**Proteins in the postsynaptic density fraction of male mouse cerebellum, pooled from 2 to 12 weeks of age (1 to 405 of 4057)**

Cerebella from male mice aged 2, 3, 6 and 12 weeks were fractionated to enrich the postsynaptic density, the protein scaffold of excitatory synapses. The method was differential centrifugation followed by Triton X-100 extraction. It is quicker than classical sucrose-gradient purification, and it matches the protocol used in parallel on primate tissue. Ages are pooled, and proteins are ranked by spectral counts.

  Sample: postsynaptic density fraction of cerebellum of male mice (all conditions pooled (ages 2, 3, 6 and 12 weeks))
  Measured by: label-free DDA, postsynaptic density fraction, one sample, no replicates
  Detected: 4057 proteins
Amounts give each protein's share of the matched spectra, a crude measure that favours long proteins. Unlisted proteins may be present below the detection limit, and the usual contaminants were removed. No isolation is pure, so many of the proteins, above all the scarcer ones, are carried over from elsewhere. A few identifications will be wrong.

| rank | id | name | share (ppm) |
| --- | --- | --- | --- |
| 1 | 223462890 | Spna2 protein | 14000 |
| 2 | 117938332 | spectrin beta chain, non-erythrocytic 1 isoform 1 | 11000 |
| 3 | 568964715 | nesprin-1 isoform X8 | 8200 |
| 4 | 160707976 | protein piccolo isoform 1 | 7700 |
| 5 | 124487407 | protein bassoon | 7500 |
| 6 | 134288917 | cytoplasmic dynein 1 heavy chain 1 | 7500 |
| 7 | 256418964 | plectin isoform 1e | 6900 |
| 8 | 55926127 | spectrin beta chain, non-erythrocytic 2 | 6800 |
| 9 | 568921564 | ankyrin-2 isoform X23 | 6600 |
| 10 | 1039738673 | myosin-10 isoform X2 | 6400 |
| 11 | 69885032 | myelin basic protein isoform 1 | 6100 |
| 12 | 755507681 | microtubule-actin cross-linking factor 1 isoform X1 | 5700 |
| 13 | 22094075 | ADP/ATP translocase 2 | 5000 |
| 14 | 568960781 | unconventional myosin-Va isoform X3 | 4900 |
| 15 | 568975333 | clathrin heavy chain 1 isoform X1 | 4700 |
| 16 | 1039727474 | dystonin isoform X1 | 4500 |
| 17 | 74188662 | unnamed protein product | 4200 |
| 18 | 114326446 | myosin-9 | 3900 |
| 19 | 21746161 | tubulin beta-2B chain | 3800 |
| 20 | 755533916 | ankyrin-3 isoform X4 | 3800 |
| 21 | 568947831 | SH3 and multiple ankyrin repeat domains protein 1 isoform X3 | 3700 |
| 22 | 187951839 | Microtubule-associated protein 1B | 3700 |
| 23 | 148692349 | ATPase, Na+/K+ transporting, alpha 3 polypeptide, isoform CRA_a, partial | 3600 |
| 24 | 291045426 | microtubule-associated protein 1A isoform 2 | 3300 |
| 25 | 568974184 | myosin phosphatase Rho-interacting protein isoform X1 | 3200 |
| 26 | 1039737709 | SRC kinase signaling inhibitor 1 isoform X2 | 3100 |
| 27 | 225735584 | hexokinase-1 isoform HK1 | 3100 |
| 28 | 53733821 | Tubulin, alpha 1A | 3100 |
| 29 | 116174793 | spectrin beta chain, non-erythrocytic 4 isoform sigma1 | 3000 |
| 30 | 568952708 | SH3 and multiple ankyrin repeat domains protein 2 isoform X1 | 3000 |
| 31 | 1039774377 | inositol 1,4,5-trisphosphate receptor type 1 isoform X14 | 3000 |
| 32 | 226423907 | 2',3'-cyclic-nucleotide 3'-phosphodiesterase isoform 2 | 2900 |
| 33 | 71725377 | protocadherin Fat 2 precursor | 2600 |
| 34 | 148690793 | myosin, heavy polypeptide 14, isoform CRA_a | 2600 |
| 35 | 44890693 | Cntn1 protein | 2600 |
| 36 | 188219589 | lamin-B1 | 2500 |
| 37 | 568969771 | calcium/calmodulin-dependent protein kinase type II subunit beta isoform X2 | 2500 |
| 38 | 74220592 | unnamed protein product | 2400 |
| 39 | 160707901 | synapsin-1 isoform a | 2400 |
| 40 | 568974543 | unconventional myosin-XVIIIa isoform X9 | 2300 |
| 41 | 146345468 | Neurofilament medium polypeptide | 2300 |
| 42 | 568918744 | cytoskeleton-associated protein 5 isoform X1 | 2300 |
| 43 | 568915837 | 1-phosphatidylinositol 4,5-bisphosphate phosphodiesterase beta-4 isoform X6 | 2300 |
| 44 | 755529764 | unconventional myosin-VI isoform X1 | 2300 |
| 45 | 78711838 | AP-2 complex subunit beta isoform a | 2200 |
| 46 | 1039776038 | MICOS complex subunit Mic60 isoform X2 | 2200 |
| 47 | 113204613 | microtubule-associated protein 6 isoform 1 | 2100 |
| 48 | 74211765 | unnamed protein product | 2100 |
| 49 | 50510693 | mKIAA0899 protein | 2100 |
| 50 | 23272966 | Atp5b protein, partial | 2000 |
| 51 | 568964402 | CLIP-associating protein 2 isoform X11 | 2000 |
| 52 | 568958952 | neural cell adhesion molecule 1 isoform X8 | 2000 |
| 53 | 33859811 | trifunctional enzyme subunit alpha, mitochondrial precursor | 2000 |
| 54 | 13445784 | Rab6-interacting protein 2 isoform A | 2000 |
| 55 | 21313308 | heterogeneous nuclear ribonucleoprotein M isoform a | 2000 |
| 56 | 6755963 | voltage-dependent anion-selective channel protein 1 | 1900 |
| 57 | 148682448 | regulating synaptic membrane exocytosis 1 | 1900 |
| 58 | 755497126 | dynamin-1 isoform X5 | 1800 |
| 59 | 148667815 |  | 1800 |
| 60 | 39204499 | neurofilament light polypeptide | 1800 |
| 61 | 148679159 | guanine nucleotide binding protein, alpha o, isoform CRA_a, partial | 1800 |
| 62 | 1039752637 | band 4.1-like protein 3 isoform X11 | 1800 |
| 63 | 187956940 | Dock9 protein | 1800 |
| 64 | 116063560 | contactin-associated protein 1 precursor | 1800 |
| 65 | 148696104 | creatine kinase, mitochondrial 1, ubiquitous, isoform CRA_c, partial | 1700 |
| 66 | 312222765 | tight junction protein ZO-2 isoform 1 | 1700 |
| 67 | 378261846 | plasma membrane calcium-ATPase 2 | 1700 |
| 68 | 1039790232 | protein unc-13 homolog A isoform X1 | 1700 |
| 69 | 118026911 | unconventional myosin-Id | 1700 |
| 70 | 148677501 | ATP synthase, H+ transporting, mitochondrial F1 complex, alpha subunit, isoform 1, isoform CRA_e | 1700 |
| 71 | 6671561 | AP-2 complex subunit alpha-1 isoform a | 1700 |
| 72 | 6671684 | catenin beta-1 | 1700 |
| 73 | 27369581 | calcium-binding mitochondrial carrier protein Aralar1 | 1700 |
| 74 | 74139645 | unnamed protein product | 1600 |
| 75 | 569000781 | rho guanine nucleotide exchange factor 33 isoform X3 | 1600 |
| 76 | 6680091 | glutamate receptor ionotropic, delta-2 precursor | 1600 |
| 77 | 568955965 | voltage-dependent P/Q-type calcium channel subunit alpha-1A isoform X3 | 1600 |
| 78 | 148539957 | alpha-internexin | 1600 |
| 79 | 569000372 | caskin-1 isoform X1 | 1600 |
| 80 | 157951727 | catenin alpha-2 isoform 1 | 1600 |
| 81 | 569011983 | IQ motif and SEC7 domain-containing protein 2 isoform X3 | 1600 |
| 82 | 148747424 | ADP/ATP translocase 1 | 1600 |
| 83 | 568986878 | kinectin isoform X4 | 1600 |
| 84 | 31560731 | V-type proton ATPase catalytic subunit A | 1500 |
| 85 | 187956529 | Spectrin alpha 1 | 1500 |
| 86 | 239985513 | ATPase family AAA domain-containing protein 3 | 1500 |
| 87 | 84000448 | glial fibrillary acidic protein isoform 2 | 1500 |
| 88 | 569000218 | ras/Rap GTPase-activating protein SynGAP isoform X6 | 1500 |
| 89 | 28173550 | septin-7 isoform 1 | 1500 |
| 90 | 568933631 | alpha-adducin isoform X1 | 1500 |
| 91 | 160707915 | ankyrin-1 isoform 1 | 1400 |
| 92 | 568971112 | brain-specific angiogenesis inhibitor 1-associated protein 2 isoform X1 | 1400 |
| 93 | 254675279 | tight junction protein ZO-1 isoform 2 | 1400 |
| 94 | 148695000 | plakophilin 4, isoform CRA_a | 1400 |
| 95 | 9790125 | transgelin-3 | 1400 |
| 96 | 1039792240 | microtubule-associated protein 4 isoform X26 | 1400 |
| 97 | 226958549 | tenascin-R precursor | 1400 |
| 98 | 157057145 | actin-binding LIM protein 1 isoform 1 | 1400 |
| 99 | 118601017 | dynactin subunit 1 isoform 1 | 1400 |
| 100 | 13879366 | NADH dehydrogenase (ubiquinone) Fe-S protein 1 | 1400 |
| 101 | 568971296 | V-type proton ATPase 116 kDa subunit a isoform X4 | 1400 |
| 102 | 1039778583 | disks large homolog 2 isoform X16 | 1400 |
| 103 | 31543349 | vesicle-fusing ATPase | 1400 |
| 104 | 568999213 | afadin isoform X2 | 1300 |
| 105 | 568986628 | dihydropyrimidinase-related protein 2 isoform X1 | 1300 |
| 106 | 6755965 | voltage-dependent anion-selective channel protein 2 | 1300 |
| 107 | 39104558 | mKIAA1168 protein | 1300 |
| 108 | 90108907 | Chain E, Structure Of The Camp Responsive Exchange Factor Epac2 In Its Auto-Inhibited State | 1300 |
| 109 | 74204693 | unnamed protein product | 1300 |
| 110 | 145587082 | triple functional domain protein | 1300 |
| 111 | 496139 | AMPA selective glutamate receptor | 1300 |
| 112 | 162287370 | prelamin-A/C isoform A precursor | 1300 |
| 113 | 74217716 | unnamed protein product | 1300 |
| 114 | 37360088 | mKIAA0778 protein | 1300 |
| 115 | 148694207 | mCG141703, isoform CRA_c | 1300 |
| 116 | 568917772 | nck-associated protein 1 isoform X1 | 1300 |
| 117 | 189491684 | dmX-like protein 2 | 1300 |
| 118 | 148676634 | syntaxin binding protein 1, isoform CRA_b, partial | 1300 |
| 119 | 74220440 | unnamed protein product | 1300 |
| 120 | 45598372 | brain acid soluble protein 1 | 1300 |
| 121 | 568987554 | 2-oxoglutarate dehydrogenase-like, mitochondrial isoform X1 | 1300 |
| 122 | 148762971 | uncharacterized protein C9orf172 homolog | 1300 |
| 123 | 755494337 | neurofascin isoform X1 | 1300 |
| 124 | 160419228 | PH and SEC7 domain-containing protein 3 | 1300 |
| 125 | 20177853 | Catenin delta-2 | 1300 |
| 126 | 161086898 | voltage-dependent calcium channel subunit alpha-2/delta-1 isoform b preproprotein | 1300 |
| 127 | 6754254 | heat shock protein HSP 90-alpha | 1200 |
| 128 | 113195686 | lamin-B2 | 1200 |
| 129 | 255759890 | gamma-adducin isoform b | 1200 |
| 130 | 1083569 | kappa-B motif-binding phosphoprotein - mouse | 1200 |
| 131 | 6753074 | AP-2 complex subunit mu isoform 1 | 1200 |
| 132 | 124286811 | neurofilament heavy polypeptide | 1200 |
| 133 | 31543876 | tropomodulin-2 | 1200 |
| 134 | 568978634 | alpha-actinin-1 isoform X4 | 1200 |
| 135 | 23822106 | Ribosome-binding protein 1 | 1200 |
| 136 | 225903404 | homer protein homolog 3 isoform 1 | 1200 |
| 137 | 312222784 | voltage-dependent anion-selective channel protein 3 isoform 1 | 1200 |
| 138 | 12851187 | unnamed protein product | 1200 |
| 139 | 23956214 | splicing factor, proline- and glutamine-rich | 1100 |
| 140 | 18152793 | pyruvate dehydrogenase E1 component subunit beta, mitochondrial precursor | 1100 |
| 141 | 568941588 | IQ motif and SEC7 domain-containing protein 1 isoform X10 | 1100 |
| 142 | 568909760 | CLIP-associating protein 1 isoform X1 | 1100 |
| 143 | 568942010 | AP2 associated kinase 1 isoform X2 | 1100 |
| 144 | 568910767 | serine/threonine-protein kinase MRCK alpha isoform X1 | 1100 |
| 145 | 568984232 | kinesin-like protein KIF2A isoform X1 | 1100 |
| 146 | 210147430 | electrogenic sodium bicarbonate cotransporter 1 isoform b | 1100 |
| 147 | 752507732 | paralemmin A kinase anchor protein | 1100 |
| 148 | 148705321 | mCG11629, isoform CRA_d, partial | 1100 |
| 149 | 224967070 | 1-phosphatidylinositol 4,5-bisphosphate phosphodiesterase beta-1 isoform 1 | 1100 |
| 150 | 34328063 | metabotropic glutamate receptor 1 isoform alpha precursor | 1100 |
| 151 | 30061387 | histone H2B type 1-H | 1100 |
| 152 | 124487217 | protein unc-13 homolog C | 1100 |
| 153 | 41054806 | guanine nucleotide-binding protein G(i) subunit alpha-2 | 1100 |
| 154 | 161168987 | synapsin-2 isoform IIa | 1100 |
| 155 | 60360584 | mKIAA4195 protein | 1100 |
| 156 | 568979433 | serine/threonine-protein kinase MRCK beta isoform X1 | 1100 |
| 157 | 255308899 | 60S ribosomal protein L3 | 1000 |
| 158 | 568972505 | septin-8 isoform X3 | 1000 |
| 159 | 148704970 | dihydrolipoamide dehydrogenase, partial | 1000 |
| 160 | 93102409 | fatty acid synthase | 1000 |
| 161 | 568971490 | disks large homolog 4 isoform X1 | 1000 |
| 162 | 25141235 | ATP-dependent RNA helicase DDX3Y | 1000 |
| 163 | 187956405 | Arhgap21 protein | 1000 |
| 164 | 26353870 | unnamed protein product | 1000 |
| 165 | 21450277 | sodium/potassium-transporting ATPase subunit alpha-1 precursor | 1000 |
| 166 | 229597183 | Farp1 protein, partial | 1000 |
| 167 | 33286888 | Gja1 protein | 1000 |
| 168 | 568977740 | dedicator of cytokinesis protein 4 isoform X1 | 990 |
| 169 | 31559916 | heterogeneous nuclear ribonucleoprotein A3 isoform a | 990 |
| 170 | 74212053 | unnamed protein product | 990 |
| 171 | 293651556 | drebrin isoform 1 | 990 |
| 172 | 74210167 | unnamed protein product | 990 |
| 173 | 148687893 | citron, isoform CRA_b | 970 |
| 174 | 755497651 | protein SCAI isoform X1 | 970 |
| 175 | 28972680 | mKIAA1232 protein | 970 |
| 176 | 6755120 | septin-4 isoform 1 | 970 |
| 177 | 221554491 | liprin-alpha-4 | 960 |
| 178 | 568934126 | actin-binding LIM protein 2 isoform X2 | 950 |
| 179 | 225007582 | huntingtin-interacting protein 1 | 950 |
| 180 | 6755372 | 40S ribosomal protein S3 | 950 |
| 181 | 157951688 | brevican core protein isoform 1 precursor | 950 |
| 182 | 755498655 | band 4.1-like protein 1 isoform X2 | 940 |
| 183 | 1039793790 | voltage-dependent calcium channel subunit alpha-2/delta-2 isoform X1 | 940 |
| 184 | 50053703 | neurabin-2 | 940 |
| 185 | 197333687 | versican core protein isoform 3 precursor | 940 |
| 186 | 112293279 | neural cell adhesion molecule L1 precursor | 940 |
| 187 | 569006631 | sorbin and SH3 domain-containing protein 1 isoform X1 | 940 |
| 188 | 154091036 | sn1-specific diacylglycerol lipase alpha | 940 |
| 189 | 100816764 | calmin isoform a | 940 |
| 190 | 568995480 | limbic system-associated membrane protein isoform X1 | 940 |
| 191 | 226693351 | delphilin isoform 1 | 930 |
| 192 | 6678197 | synaptotagmin-1 isoform 1 | 930 |
| 193 | 568922988 | neuronal growth regulator 1 isoform X1 | 930 |
| 194 | 568946340 | alpha-actinin-4 isoform X3 | 920 |
| 195 | 568997332 | intersectin-1 isoform X4 | 920 |
| 196 | 74188195 | unnamed protein product | 910 |
| 197 | 45433560 | kinesin heavy chain isoform 5C | 910 |
| 198 | 51593617 | Ywhaq protein, partial | 900 |
| 199 | 62990180 | actin-binding LIM protein 3 | 900 |
| 200 | 464397471 | disks large-associated protein 4 isoform d | 890 |
| 201 | 26326751 | unnamed protein product | 890 |
| 202 | 21450129 | acetyl-CoA acetyltransferase, mitochondrial precursor | 890 |
| 203 | 30519943 | sorting and assembly machinery component 50 homolog | 890 |
| 204 | 6755080 | protein kinase C gamma type isoform 1 | 890 |
| 205 | 29244248 | connector enhancer of kinase suppressor of ras 2 isoform 1 | 880 |
| 206 | 134053896 | LIM and calponin homology domains-containing protein 1 isoform 1 | 880 |
| 207 | 30794450 | 60S ribosomal protein L4 | 880 |
| 208 | 10946574 | creatine kinase B-type | 880 |
| 209 | 54607084 | contactin-2 precursor | 880 |
| 210 | 568996427 | dynamin-like 120 kDa protein, mitochondrial isoform X1 | 870 |
| 211 | 124487263 | gamma-aminobutyric acid type B receptor subunit 2 precursor | 870 |
| 212 | 51339023 | disks large-associated protein 1 isoform 1 | 870 |
| 213 | 31542413 | coronin-1C | 870 |
| 214 | 6755588 | synaptosomal-associated protein 25 isoform a | 860 |
| 215 | 568991691 | ATP-dependent 6-phosphofructokinase, muscle type isoform X1 | 860 |
| 216 | 244792359 | traf2 and NCK-interacting protein kinase isoform 1 | 860 |
| 217 | 6677905 | Golgi apparatus protein 1 precursor | 860 |
| 218 | 183396771 | 60 kDa heat shock protein, mitochondrial | 850 |
| 219 | 18079339 | aconitate hydratase, mitochondrial precursor | 850 |
| 220 | 22267442 | cytochrome b-c1 complex subunit 2, mitochondrial precursor | 850 |
| 221 | 26354649 | unnamed protein product | 850 |
| 222 | 71896543 | SH3 and multiple ankyrin repeat domains protein 3 | 840 |
| 223 | 74141990 | unnamed protein product | 840 |
| 224 | 148665040 | phosphatidylinositol 4-kinase, catalytic, alpha polypeptide | 840 |
| 225 | 568972092 | neurofibromin isoform X1 | 840 |
| 226 | 568987504 | ERC protein 2 isoform X1 | 840 |
| 227 | 148682392 | mCG13479, isoform CRA_a | 840 |
| 228 | 6679261 | pyruvate dehydrogenase E1 component subunit alpha, somatic form, mitochondrial precursor | 840 |
| 229 | 27370092 | elongation factor Tu, mitochondrial isoform 1 | 830 |
| 230 | 31982273 | peroxisomal multifunctional enzyme type 2 | 830 |
| 231 | 124358959 | serine/threonine-protein kinase TAO1 | 820 |
| 232 | 87159826 | rho GTPase-activating protein 26 | 820 |
| 233 | 167614490 | TBC1 domain family member 10B | 820 |
| 234 | 568939473 | receptor-type tyrosine-protein phosphatase zeta isoform X1 | 820 |
| 235 | 38541878 | Coronin, actin binding protein, 2B | 820 |
| 236 | 568978894 | MAP/microtubule affinity-regulating kinase 3 isoform X1 | 810 |
| 237 | 568905921 | unconventional myosin-Ib isoform X1 | 810 |
| 238 | 37360062 | mKIAA0723 protein | 810 |
| 239 | 568979715 | gephyrin isoform X1 | 810 |
| 240 | 147744591 | Neuronal-specific septin-3 | 810 |
| 241 | 568914296 | formin-like protein 2 isoform X1 | 810 |
| 242 | 569007526 | synaptotagmin-7 isoform X1 | 800 |
| 243 | 359807367 | pyruvate kinase PKM isoform M1 | 800 |
| 244 | 409264628 | epidermal growth factor receptor kinase substrate 8 isoform 2 | 800 |
| 245 | 328927075 | microtubule-associated protein 4 isoform 1 | 800 |
| 246 | 148697892 | mCG21234, isoform CRA_b | 800 |
| 247 | 568913023 | glutamate receptor ionotropic, NMDA 1 isoform X1 | 790 |
| 248 | 13529464 | Nucleolin | 790 |
| 249 | 148689581 | mCG10343, isoform CRA_c, partial | 790 |
| 250 | 755499655 | syntaphilin isoform X1 | 790 |
| 251 | 164419753 | glutamate receptor 4 isoform 2 precursor | 790 |
| 252 | 12850298 | unnamed protein product | 790 |
| 253 | 568955192 | epidermal growth factor receptor substrate 15-like 1 isoform X1 | 790 |
| 254 | 110625979 | elongation factor 1-gamma | 790 |
| 255 | 568959241 | neurotrimin isoform X2 | 790 |
| 256 | 576080555 | glyceraldehyde-3-phosphate dehydrogenase isoform 1 | 790 |
| 257 | 60687506 | fructose-bisphosphate aldolase C | 790 |
| 258 | 244790087 | myelin expression factor 2 isoform 1 | 780 |
| 259 | 356995921 | disks large homolog 1 isoform 4 | 780 |
| 260 | 568932692 | disintegrin and metalloproteinase domain-containing protein 22 isoform X3 | 780 |
| 261 | 28972369 | mKIAA0719 protein | 770 |
| 262 | 148696866 | UPF1 regulator of nonsense transcripts homolog (yeast), isoform CRA_a, partial | 770 |
| 263 | 24233554 | excitatory amino acid transporter 1 | 760 |
| 264 | 359718915 | probable E3 ubiquitin-protein ligase HECTD4 | 760 |
| 265 | 755493774 | ATP-dependent RNA helicase A isoform X1 | 760 |
| 266 | 62526118 | cytoskeleton-associated protein 4 | 760 |
| 267 | 40556608 | heat shock protein HSP 90-beta | 760 |
| 268 | 568951073 | syntaxin-1B isoform X1 | 760 |
| 269 | 148676911 | Metadherin, isoform CRA_b, partial | 750 |
| 270 | 226494598 | WD repeat-containing protein 7 | 750 |
| 271 | 223461182 | Glutamyl-prolyl-tRNA synthetase | 750 |
| 272 | 148682573 | inositol polyphosphate-4-phosphatase, type I, isoform CRA_a | 750 |
| 273 | 568988117 | sacsin isoform X1 | 740 |
| 274 | 12963615 | tubulin beta-3 chain | 740 |
| 275 | 16580128 | dihydrolipoamide S-acetyltransferase precursor | 740 |
| 276 | 52350563 | probable G-protein coupled receptor 158 precursor | 740 |
| 277 | 37360134 | mKIAA0881 protein | 730 |
| 278 | 1150880 | phospholipase C beta3 | 730 |
| 279 | 31560504 | beta-adducin isoform 1 | 730 |
| 280 | 568951059 | tripartite motif-containing protein 3 isoform X1 | 730 |
| 281 | 568972076 | unconventional myosin-Ic isoform X1 | 730 |
| 282 | 255069795 | valine--tRNA ligase | 730 |
| 283 | 34610235 | reticulon-4 isoform A | 720 |
| 284 | 7106331 | histone H2AX | 720 |
| 285 | 11093516 | GABA-B receptor | 720 |
| 286 | 8118086 | formin-2 | 720 |
| 287 | 74178273 | unnamed protein product | 720 |
| 288 | 6679935 | neuromodulin | 710 |
| 289 | 568918827 | breast carcinoma-amplified sequence 1 homolog isoform X1 | 710 |
| 290 | 1039767883 | protein 4.1 isoform X24 | 710 |
| 291 | 60360216 | mKIAA4025 protein | 710 |
| 292 | 158705916 | Metabotropic glutamate receptor 4 | 710 |
| 293 | 160333923 | heterogeneous nuclear ribonucleoprotein U | 710 |
| 294 | 38348480 | disks large-associated protein 3 | 710 |
| 295 | 30410942 | Rpl7a protein, partial | 700 |
| 296 | 6678768 | myristoylated alanine-rich C-kinase substrate | 700 |
| 297 | 13937391 | guanine nucleotide-binding protein G(I)/G(S)/G(T) subunit beta-2 | 700 |
| 298 | 21311845 | mitochondrial glutamate carrier 1 | 700 |
| 299 | 755554744 | synaptojanin-1 isoform X1 | 700 |
| 300 | 238814391 | T-complex protein 1 subunit eta | 690 |
| 301 | 568926394 | tenascin isoform X1 | 690 |
| 302 | 45504359 | V-type proton ATPase subunit E 1 | 690 |
| 303 | 1039767501 | eukaryotic translation initiation factor 4 gamma 3 isoform X1 | 690 |
| 304 | 12851918 | unnamed protein product | 690 |
| 305 | 254692859 | NADH dehydrogenase [ubiquinone] 1 alpha subcomplex subunit 9, mitochondrial precursor | 690 |
| 306 | 114842405 | TNF receptor-associated factor 3 isoform a | 690 |
| 307 | 157951723 | SLIT-ROBO Rho GTPase-activating protein 2 | 690 |
| 308 | 7305507 | clathrin coat assembly protein AP180 isoform 1 | 680 |
| 309 | 755547588 | E3 ubiquitin-protein ligase MYCBP2 isoform X1 | 680 |
| 310 | 1039766996 | receptor-type tyrosine-protein phosphatase delta isoform X18 | 680 |
| 311 | 21312994 | mitochondrial 2-oxoglutarate/malate carrier protein | 680 |
| 312 | 28893409 | ectonucleotide pyrophosphatase/phosphodiesterase family member 6 precursor | 680 |
| 313 | 568939590 | neurabin-1 isoform X1 | 680 |
| 314 | 568933253 | membrane-associated guanylate kinase, WW and PDZ domain-containing protein 2 isoform X1 | 680 |
| 315 | 13507666 | serine beta-lactamase-like protein LACTB, mitochondrial precursor | 680 |
| 316 | 6671539 | fructose-bisphosphate aldolase A isoform 2 | 680 |
| 317 | 6753294 | catenin alpha-1 | 680 |
| 318 | 159162926 | Chain A, Localisation Of Dynein Light Chains 1 And 2 And Their Pro- Apoptotic Ligands | 680 |
| 319 | 148681465 | EF hand domain containing 2 | 670 |
| 320 | 254553321 | 40S ribosomal protein S3a | 670 |
| 321 | 38571759 | Ribosomal protein L6 | 670 |
| 322 | 755513554 | rabphilin-3A isoform X1 | 670 |
| 323 | 22122643 | inositol-trisphosphate 3-kinase A | 670 |
| 324 | 110625624 | T-complex protein 1 subunit alpha isoform 1 | 670 |
| 325 | 568954515 | protocadherin Fat 1 isoform X1 | 670 |
| 326 | 373838741 | regulating synaptic membrane exocytosis protein 2 isoform a | 660 |
| 327 | 158508501 | septin-5 | 660 |
| 328 | 755551662 | disco-interacting protein 2 homolog B isoform X2 | 660 |
| 329 | 124486670 | mitochondrial glutamate carrier 2 | 660 |
| 330 | 80861468 | voltage-dependent L-type calcium channel subunit beta-4 isoform a | 660 |
| 331 | 23956222 | actin-related protein 3 | 660 |
| 332 | 568966888 | protein phosphatase 1 regulatory subunit 12A isoform X1 | 650 |
| 333 | 26324898 | unnamed protein product | 650 |
| 334 | 568953480 | calmodulin-regulated spectrin-associated protein 3 isoform X1 | 650 |
| 335 | 568950903 | dedicator of cytokinesis protein 1 isoform X1 | 650 |
| 336 | 6753494 | coronin-1B | 640 |
| 337 | 36031035 | structural maintenance of chromosomes protein 3 | 640 |
| 338 | 954794740 | mitochondrial carrier homolog 2 isoform 1x | 640 |
| 339 | 162461907 | stress-70 protein, mitochondrial | 640 |
| 340 | 118026923 | MAGUK p55 subfamily member 3 | 640 |
| 341 | 13879244 | Rho/rac guanine nucleotide exchange factor (GEF) 2 | 640 |
| 342 | 1039729570 | centrosomal protein of 170 kDa isoform X1 | 640 |
| 343 | 10442646 | Ran-binding protein 2 | 640 |
| 344 | 19111156 | putative ATP-dependent RNA helicase DHX30 isoform 2 | 640 |
| 345 | 189409138 | cullin-associated NEDD8-dissociated protein 1 | 630 |
| 346 | 11528490 | protein flightless-1 homolog isoform 1 | 630 |
| 347 | 28395018 | junction plakoglobin | 630 |
| 348 | 148694984 | glycerol phosphate dehydrogenase 2, mitochondrial | 630 |
| 349 | 568936908 | nitric oxide synthase, brain isoform X1 | 630 |
| 350 | 239985639 | paralemmin-1 isoform 1 | 630 |
| 351 | 13432200 | Microtubule-associated protein tau | 620 |
| 352 | 6671678 | carbonic anhydrase 4 precursor | 620 |
| 353 | 28972079 | mKIAA0147 protein | 620 |
| 354 | 6753320 | T-complex protein 1 subunit gamma | 620 |
| 355 | 13278096 | Ndufs2 protein, partial | 620 |
| 356 | 161760634 | tyrosine-protein kinase Lyn isoform B | 620 |
| 357 | 568918098 | protein TANC1 isoform X1 | 620 |
| 358 | 568967828 | liprin-alpha-2 isoform X3 | 620 |
| 359 | 6753322 | T-complex protein 1 subunit delta | 620 |
| 360 | 569003029 | adenomatous polyposis coli protein isoform X1 | 610 |
| 361 | 1039743392 | ryanodine receptor 2 isoform X7 | 610 |
| 362 | 34328148 | DNA topoisomerase 2-beta | 610 |
| 363 | 299522838 | dynactin subunit 2 isoform 2 | 610 |
| 364 | 6753492 | coronin-1A isoform 1 | 610 |
| 365 | 162138936 | hyaluronan and proteoglycan link protein 1 precursor | 610 |
| 366 | 23956082 | 60S ribosomal protein L5 | 600 |
| 367 | 1039749702 | myotubularin-related protein 5 isoform X1 | 600 |
| 368 | 148681362 |  | 600 |
| 369 | 120444918 | ras GTPase-activating protein 3 | 600 |
| 370 | 339895913 | AP-1 complex subunit beta-1 isoform 1 | 600 |
| 371 | 1039767586 | dnaJ homolog subfamily C member 11 isoform X1 | 600 |
| 372 | 134031976 | leucine-rich PPR motif-containing protein, mitochondrial precursor | 600 |
| 373 | 27372732 | histone protein Hist2h3c1 | 600 |
| 374 | 123701966 | BTB/POZ domain-containing protein KCTD12 | 600 |
| 375 | 37360034 | mKIAA0666 protein | 590 |
| 376 | 1039735679 | flotillin-2 isoform X1 | 590 |
| 377 | 6679809 | flotillin-1 | 590 |
| 378 | 19526814 | NADH dehydrogenase [ubiquinone] flavoprotein 1, mitochondrial precursor | 590 |
| 379 | 6756041 | 14-3-3 protein zeta/delta isoform 1 | 590 |
| 380 | 74224118 | unnamed protein product | 590 |
| 381 | 569010236 | plasma membrane calcium-transporting ATPase 3 isoform X1 | 590 |
| 382 | 148669864 | heat shock protein 12A, isoform CRA_a | 590 |
| 383 | 148696832 | hyaluronan and proteoglycan link protein 4, partial | 590 |
| 384 | 23271768 | Microtubule-associated protein 7 domain containing 1 | 590 |
| 385 | 254540166 | 78 kDa glucose-regulated protein precursor | 590 |
| 386 | 50510319 | mKIAA0002 protein | 590 |
| 387 | 568929820 | SH3-containing GRB2-like protein 3-interacting protein 1 isoform X3 | 580 |
| 388 | 94721328 | vesicle-associated membrane protein-associated protein A | 580 |
| 389 | 74182280 | unnamed protein product | 580 |
| 390 | 1039728814 | pleckstrin homology domain-containing family A member 6 isoform X4 | 580 |
| 391 | 21313536 | dihydrolipoyllysine-residue succinyltransferase component of 2-oxoglutarate dehydrogenase complex, mitochondrial | 580 |
| 392 | 21644575 | leucine-rich repeat LGI family member 3 precursor | 580 |
| 393 | 21703842 | tRNA-splicing ligase RtcB homolog | 580 |
| 394 | 568974579 | protein shisa-6 homolog isoform X1 | 580 |
| 395 | 30794476 | cAMP-dependent protein kinase type I-alpha regulatory subunit | 580 |
| 396 | 29747959 | myelin oligodendrocyte glycoprotein, partial | 580 |
| 397 | 12836870 | unnamed protein product | 580 |
| 398 | 19527168 | PC4 and SFRS1-interacting protein isoform 1 | 570 |
| 399 | 126521835 | T-complex protein 1 subunit beta | 570 |
| 400 | 112363072 | actin-related protein 2/3 complex subunit 2 | 570 |
| 401 | 161016786 | liprin-alpha-3 | 570 |
| 402 | 126090857 | constitutive coactivator of PPAR-gamma-like protein 1 | 570 |
| 403 | 84490431 | dynamin-3 isoform 1 | 570 |
| 404 | 124494256 | prolow-density lipoprotein receptor-related protein 1 precursor | 570 |
| 405 | 19527256 | ATP-dependent RNA helicase DDX1 | 570 |

Cerebellum-specific proteins appear high in the list, including the granule-cell protocadherin FAT2 and the Purkinje-cell IP3 receptor type 1. SHANK1, SHANK2, CaMKII and SRC kinase signalling inhibitor 1 represent the postsynaptic scaffold. Large cytoskeletal proteins lead the ranking, and myelin, mitochondrial and presynaptic active-zone proteins are also present because the fraction is crude. Several entries carry uninformative database names such as "unnamed protein product".